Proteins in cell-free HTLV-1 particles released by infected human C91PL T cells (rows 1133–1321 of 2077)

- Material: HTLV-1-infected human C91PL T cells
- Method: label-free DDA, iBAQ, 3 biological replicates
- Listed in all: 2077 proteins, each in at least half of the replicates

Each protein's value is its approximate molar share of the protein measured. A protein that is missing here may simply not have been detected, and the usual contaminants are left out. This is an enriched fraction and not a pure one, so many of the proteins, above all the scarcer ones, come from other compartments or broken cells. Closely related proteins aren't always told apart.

- GNS [P15586] [40 ppm, usual location: lysosome]
- CAT [P04040] [40 ppm, usual location: peroxisome]
- GNA11 [P29992] [40 ppm, usual location: cell membrane and cytoplasm]
- P4HB [P07237] [40 ppm, usual location: endoplasmic reticulum and melanosome]
- GLO1 [Q04760] [40 ppm]
- DDX19B [Q9UMR2] [40 ppm, usual location: cytoplasm and nucleus]
- IFI16 [Q16666] [40 ppm, usual location: nucleus and cytoplasm]
- PRKACA [P17612] [40 ppm, usual location: cytoplasm and cell membrane]
- USO1 [O60763] [40 ppm, usual location: cytoplasm and cytosol]
- PTGIR [P43119] [40 ppm, usual location: cell membrane]
- UQCRH [P07919] [40 ppm, usual location: mitochondrion]
- RBP1 [P09455] [40 ppm, usual location: cytoplasm and lipid droplet]
- PLEC [Q15149] [39 ppm, usual location: cytoplasm and cytoskeleton]
- FBL [P22087] [39 ppm, usual location: nucleus and nucleolus]
- NEDD4 [P46934] [39 ppm, usual location: cytoplasm and nucleus]
- NMT1 [P30419] [39 ppm, usual location: cytoplasm and cytosol]
- SEPTIN6 [Q14141] [39 ppm, usual location: cytoplasm and cytoskeleton]
- SCARB2 [Q14108] [39 ppm, usual location: lysosome]
- EIF4A2 [Q14240] [39 ppm]
- H2AC21 [Q8IUE6] [39 ppm, detected in 2 of 3, usual location: nucleus and chromosome]
- RMDN1 [Q96DB5] [39 ppm, detected in 2 of 3, usual location: cytoplasm and cytoskeleton]
- CSRP1 [P21291] [39 ppm, detected in 2 of 3, usual location: nucleus]
- PAFAH1B1 [P43034] [39 ppm, usual location: cytoplasm and cytoskeleton]
- USP8 [P40818] [38 ppm, usual location: cytoplasm and nucleus]
- PPP2R5E [Q16537] [38 ppm, usual location: cytoplasm]
- ATP6V1B2 [P21281] [38 ppm, usual location: apical cell membrane and melanosome]
- FAM234A [Q9H0X4] [38 ppm, detected in 2 of 3, usual location: membrane]
- RER1 [O15258] [38 ppm, detected in 2 of 3, usual location: Golgi]
- PRKDC [P78527] [38 ppm, usual location: nucleus and nucleolus]
- ACOT1/ACOT2 [Q86TX2] [38 ppm, detected in 2 of 3, usual location: cytoplasm and cytosol]
- COPB2 [P35606] [38 ppm, usual location: cytoplasm and cytosol]
- RMND1 [Q9NWS8] [38 ppm, detected in 2 of 3, usual location: mitochondrion]
- DNAJC7 [Q99615] [38 ppm, usual location: cytoplasm and nucleus]
- B4GALT1 [P15291] [38 ppm, usual location: Golgi and cell membrane]
- AK2 [P54819] [38 ppm, usual location: mitochondrion]
- STRA6 [Q9BX79] [38 ppm, usual location: cell membrane]
- MARS1 [P56192] [37 ppm, usual location: cytoplasm and cytosol]
- KRT19 [P08727] [37 ppm, detected in 2 of 3]
- ATP6V1A [P38606] [37 ppm, usual location: cytoplasm and cytosol]
- SNAPIN [O95295] [37 ppm, detected in 2 of 3, usual location: membrane and cytoplasm]
- FIS1 [Q9Y3D6] [37 ppm, detected in 2 of 3, usual location: mitochondrion and peroxisome]
- PRPSAP2 [O60256] [37 ppm]
- DLAT [P10515] [37 ppm, usual location: mitochondrion]
- GPSM3 [Q9Y4H4] [37 ppm, usual location: cytoplasm]
- ADGRE2 [Q9UHX3] [37 ppm, usual location: cell membrane and cell projection]
- FKBP3 [Q00688] [37 ppm, usual location: nucleus]
- DPY30 [Q9C005] [37 ppm, detected in 2 of 3, usual location: nucleus and Golgi]
- SCP2 [P22307] [37 ppm, detected in 2 of 3, usual location: peroxisome and cytoplasm]
- SCCPDH [Q8NBX0] [37 ppm, detected in 2 of 3]
- HDAC1 [Q13547] [36 ppm, usual location: nucleus]
- MEMO1 [Q9Y316] [36 ppm]
- SLC11A2 [P49281] [36 ppm, usual location: early endosome membrane and apical cell membrane]
- ARHGAP1 [Q07960] [36 ppm, usual location: cytoplasm]
- ERH [P84090] [36 ppm, detected in 2 of 3, usual location: nucleus]
- PPCS [Q9HAB8] [36 ppm, detected in 2 of 3]
- AHNAK [Q09666] [36 ppm, usual location: nucleus]
- NFKB1 [P19838] [36 ppm, usual location: cytoplasm and nucleus]
- AP1G1 [O43747] [36 ppm, usual location: Golgi and cytoplasmic vesicle]
- TTI2 [Q6NXR4] [36 ppm]
- GOLPH3 [Q9H4A6] [36 ppm, usual location: Golgi and mitochondrion]
- TNIP1 [Q15025] [36 ppm, usual location: cytoplasm and nucleus]
- LMNB2 [Q03252] [36 ppm, usual location: nucleus]
- SSRP1 [Q08945] [35 ppm, usual location: nucleus and nucleolus]
- ARL3 [P36405] [35 ppm, usual location: Golgi and cytoplasm]
- SEMA7A [O75326] [35 ppm, usual location: cell membrane]
- CYFIP1 [Q7L576] [35 ppm, usual location: cytoplasm and perinuclear region]
- CIAO1 [O76071] [35 ppm, usual location: cytoplasm]
- BZW2 [Q9Y6E2] [35 ppm, usual location: cytoplasm]
- KCMF1 [Q9P0J7] [35 ppm, usual location: cytoplasm and late endosome]
- GSPT1 [P15170] [35 ppm]
- MRPL37 [Q9BZE1] [35 ppm, usual location: mitochondrion]
- PGP [A6NDG6] [35 ppm]
- PPP2R5C [Q13362] [35 ppm, detected in 2 of 3, usual location: nucleus and chromosome]
- BPGM [P07738] [35 ppm]
- SEMA4D [Q92854] [34 ppm, detected in 2 of 3, usual location: cell membrane]
- TARS2 [Q9BW92] [34 ppm, usual location: mitochondrion]
- BRD1 [O95696] [34 ppm, usual location: nucleus and chromosome]
- COPG1 [Q9Y678] [34 ppm, usual location: cytoplasm and Golgi]
- CHMP6 [Q96FZ7] [34 ppm, detected in 2 of 3, usual location: endomembrane system and endosome membrane]
- NUBP2 [Q9Y5Y2] [34 ppm, detected in 2 of 3, usual location: nucleus and cytoplasm]
- SCRIB [Q14160] [34 ppm, usual location: cell membrane and cell junction]
- VASN [Q6EMK4] [34 ppm, usual location: membrane and secreted]
- WASHC4 [Q2M389] [34 ppm, usual location: early endosome]
- PI16 [Q6UXB8] [34 ppm, usual location: secreted]
- GIT2 [Q14161] [34 ppm, detected in 2 of 3]
- HSPA14 [Q0VDF9] [34 ppm, usual location: cytoplasm and cytosol]
- FXR1 [P51114] [34 ppm, usual location: cytoplasm and cytoplasmic ribonucleoprotein granule]
- S1PR1 [P21453] [34 ppm, usual location: cell membrane and endosome]
- CTPS1 [P17812] [33 ppm, usual location: cytoplasm and cytosol]
- CIAPIN1 [Q6FI81] [33 ppm, usual location: cytoplasm and nucleus]
- DDX17 [Q92841] [33 ppm, usual location: nucleus and nucleolus]
- RTN4 [Q9NQC3] [33 ppm, usual location: endoplasmic reticulum and cell membrane]
- HSPG2 [P98160] [33 ppm, usual location: secreted and extracellular space]
- CNTN1 [Q12860] [33 ppm, usual location: cell membrane]
- HEBP1 [Q9NRV9] [33 ppm, usual location: cytoplasm]
- EIF4E [P06730] [33 ppm, detected in 2 of 3, usual location: cytoplasm and p-body]
- STK4 [Q13043] [33 ppm, usual location: cytoplasm and nucleus]
- HDAC2 [Q92769] [33 ppm, detected in 2 of 3, usual location: nucleus and cytoplasm]
- MT-CO1 [P00395] [33 ppm, detected in 2 of 3, usual location: mitochondrion]
- ATP2B1 [P20020] [33 ppm, usual location: cell membrane and basolateral cell membrane]
- PDHB [P11177] [33 ppm, detected in 2 of 3, usual location: mitochondrion]
- RBM14 [Q96PK6] [33 ppm, usual location: nucleus and nucleolus]
- DDOST [P39656] [33 ppm, usual location: endoplasmic reticulum]
- CBR3 [O75828] [33 ppm, usual location: cytoplasm]
- DNAJC13 [O75165] [33 ppm, usual location: early endosome and early endosome membrane]
- EFNB1 [P98172] [33 ppm, usual location: cell membrane and membrane raft]
- GRAP2 [O75791] [33 ppm, detected in 2 of 3, usual location: nucleus and cytoplasm]
- MAPRE1 [Q15691] [32 ppm, usual location: cytoplasm and cytoskeleton]
- HSPE1-MOB4 [S4R3N1] [32 ppm, detected in 2 of 3]
- PRRC1 [Q96M27] [32 ppm, usual location: Golgi and cytoplasm]
- ACOX3 [O15254] [32 ppm, usual location: peroxisome]
- TTC9C [Q8N5M4] [32 ppm]
- UNC13D [Q70J99] [32 ppm, usual location: cytoplasm and membrane]
- ELOB [Q15370] [32 ppm, detected in 2 of 3, usual location: nucleus]
- MRC2 [Q9UBG0] [32 ppm, usual location: membrane]
- NAE1 [Q13564] [32 ppm, detected in 2 of 3, usual location: cell membrane]
- ANKH [Q9HCJ1] [32 ppm, usual location: cell membrane]
- TRMT10C [Q7L0Y3] [32 ppm, usual location: mitochondrion]
- NDUFB9 [Q9Y6M9] [32 ppm, usual location: mitochondrion]
- NOP56 [O00567] [32 ppm, usual location: nucleus and nucleolus]
- RHEB [Q15382] [32 ppm, usual location: endomembrane system and lysosome]
- ESAM [Q96AP7] [32 ppm, usual location: cell junction and adherens junction]
- REEP5 [Q00765] [32 ppm, usual location: endoplasmic reticulum and sarcoplasmic reticulum membrane]
- ACTL6A [O96019] [32 ppm, detected in 2 of 3, usual location: nucleus]
- OSGEP [Q9NPF4] [32 ppm, usual location: cytoplasm and nucleus]
- CANX [P27824] [32 ppm, usual location: endoplasmic reticulum and mitochondrion]
- TXNDC12 [O95881] [31 ppm, detected in 2 of 3, usual location: endoplasmic reticulum]
- TTYH3 [Q9C0H2] [31 ppm, usual location: cell membrane]
- ACIN1 [Q9UKV3] [31 ppm, detected in 2 of 3, usual location: nucleus and nucleoplasm]
- SRSF3 [P84103] [31 ppm, detected in 2 of 3, usual location: nucleus and cytoplasm]
- BGN [P21810] [31 ppm, usual location: secreted and extracellular space]
- HNRNPA3 [P51991] [31 ppm, usual location: nucleus]
- LRRC32 [Q14392] [31 ppm, usual location: cell membrane and cell surface]
- TSN [Q15631] [31 ppm, usual location: cytoplasm and nucleus]
- RPIA [P49247] [31 ppm, detected in 2 of 3]
- OCC1 [Q8TAD7] [31 ppm]
- MCM2 [P49736] [31 ppm, usual location: nucleus and chromosome]
- SNX1 [Q13596] [31 ppm, usual location: endosome membrane and Golgi]
- MCM6 [Q14566] [30 ppm, usual location: nucleus and chromosome]
- PRMT5 [O14744] [30 ppm, usual location: cytoplasm and nucleus]
- RCC1 [P18754] [30 ppm, detected in 2 of 3, usual location: nucleus and chromosome]
- SMC2 [O95347] [30 ppm, usual location: nucleus and cytoplasm]
- KIDINS220 [Q9ULH0] [30 ppm, usual location: membrane and late endosome]
- TFAM [Q00059] [30 ppm, detected in 2 of 3, usual location: mitochondrion]
- NIPSNAP1 [Q9BPW8] [30 ppm, detected in 2 of 3, usual location: mitochondrion]
- RASA3 [Q14644] [30 ppm, usual location: cell membrane]
- TTF2 [Q9UNY4] [29 ppm, usual location: cytoplasm and nucleus]
- PACC1 [Q9H813] [29 ppm, usual location: cell membrane]
- TBC1D10A [Q9BXI6] [29 ppm, usual location: cell projection and microvillus]
- COX5A [P20674] [29 ppm, detected in 2 of 3, usual location: mitochondrion]
- QSOX1 [O00391] [29 ppm, usual location: Golgi and secreted]
- MATR3 [P43243] [29 ppm, usual location: nucleus]
- GLRX3 [O76003] [29 ppm, usual location: cytoplasm and cytosol]
- EEF1A2 [Q05639] [29 ppm, usual location: endoplasmic reticulum]
- BAIAP2L1 [Q9UHR4] [29 ppm, usual location: cytoplasm and cytoskeleton]
- GSDMD [P57764] [28 ppm, detected in 2 of 3, usual location: cytoplasm and cytosol]
- RAD23B [P54727] [28 ppm, usual location: nucleus and cytoplasm]
- NFKB2 [Q00653] [28 ppm, usual location: nucleus and cytoplasm]
- DSG2 [Q14126] [28 ppm, usual location: cell membrane and cell junction]
- SCARB1 [Q8WTV0] [28 ppm, detected in 2 of 3, usual location: cell membrane and membrane]
- AP1M1 [Q9BXS5] [28 ppm, usual location: Golgi and cytoplasmic vesicle]
- TUBB4A [P04350] [28 ppm, usual location: cytoplasm and cytoskeleton]
- HNRNPL [P14866] [28 ppm, usual location: nucleus and nucleoplasm]
- PSMD1 [Q99460] [28 ppm]
- TM9SF2 [Q99805] [28 ppm, usual location: endosome membrane and Golgi]
- ROCK1 [Q13464] [28 ppm, usual location: cytoplasm and cytoskeleton]
- SDCBP2 [Q9H190] [28 ppm, detected in 2 of 3, usual location: cytoplasm and nucleus]
- IPO5 [O00410] [28 ppm, usual location: cytoplasm and nucleus]
- COPS2 [P61201] [28 ppm, usual location: cytoplasm and nucleus]
- DDI2 [Q5TDH0] [28 ppm, detected in 2 of 3, usual location: cytoplasm and cytosol]
- LFNG [Q8NES3] [28 ppm, usual location: Golgi]
- HSPA13 [P48723] [28 ppm, detected in 2 of 3, usual location: microsome and endoplasmic reticulum]
- SLC43A1 [O75387] [28 ppm, usual location: cell membrane and apical cell membrane]
- ACAT1 [P24752] [28 ppm, usual location: mitochondrion]
- CAPN1 [P07384] [28 ppm, usual location: cytoplasm and cell membrane]
- LPL [P06858] [27 ppm, usual location: cell membrane and secreted]
- EIF3C/EIF3CL [Q99613] [27 ppm, usual location: cytoplasm]
- AGPS [O00116] [27 ppm, detected in 2 of 3, usual location: peroxisome]
- CDV3 [Q9UKY7] [27 ppm, detected in 2 of 3, usual location: cytoplasm]
- GPA33 [Q99795] [27 ppm, detected in 2 of 3, usual location: membrane]
- HNRNPA0 [Q13151] [27 ppm, usual location: nucleus]
- SSB [P05455] [27 ppm, usual location: nucleus]
- SLC25A12 [O75746] [27 ppm, detected in 2 of 3, usual location: mitochondrion]
- C1QBP [Q07021] [27 ppm, detected in 2 of 3, usual location: mitochondrion and nucleus]
- TUBA1C [Q9BQE3] [27 ppm, usual location: cytoplasm and cytoskeleton]
- PIP4K2C [Q8TBX8] [27 ppm, detected in 2 of 3, usual location: endoplasmic reticulum and cytoplasm]
- ARID1A [O14497] [27 ppm, usual location: nucleus]
- PPP1CC [P36873] [27 ppm, detected in 2 of 3, usual location: cytoplasm and nucleus]
- HMBS [P08397] [27 ppm, detected in 2 of 3, usual location: cytoplasm and cytosol]